Rattus norvegicus Wif1, Wnt inhibitory factor 1

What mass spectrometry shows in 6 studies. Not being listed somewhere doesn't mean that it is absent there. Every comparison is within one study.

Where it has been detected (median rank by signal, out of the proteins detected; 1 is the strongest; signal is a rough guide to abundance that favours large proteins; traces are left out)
INS-1E cells | rank 480 of 10000 (1 study)
INS-1 832/13 cells | rank 1400 of 3200 (1 study)
INS-1 cells | rank 2900 of 5000 (1 study)
neurointermediate lobe of pituitary | rank 5400 of 7800 (1 study)

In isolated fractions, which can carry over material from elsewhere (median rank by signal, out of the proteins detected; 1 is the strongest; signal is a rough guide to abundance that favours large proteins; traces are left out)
INS-1E cells, nucleus | rank 250 of 9300 (1 study)
INS-1E cells, membranes | rank 360 of 9300 (1 study)

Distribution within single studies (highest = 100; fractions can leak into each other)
fractions of INS-1E cells: nucleus 100, membranes 40, whole 29, cytoplasm 2

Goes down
thapsigargin 200 nM (16 h) vs untreated, in rat INS-1E insulinoma cells: 1.4× (n=2)
thapsigargin 200 nM (24 h) vs untreated, in rat INS-1E insulinoma cells: 1.5× (n=2)
6 h after oleic acid vs before treatment, in lung tissue of rats: 2.7× (n=3)

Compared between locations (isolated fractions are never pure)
cytoplasm vs total lysate, in Rattus norvegicus INS-1E cells: 20× lower (n=3)
nucleus vs total lysate, in Rattus norvegicus INS-1E cells: 3.3× higher (n=3)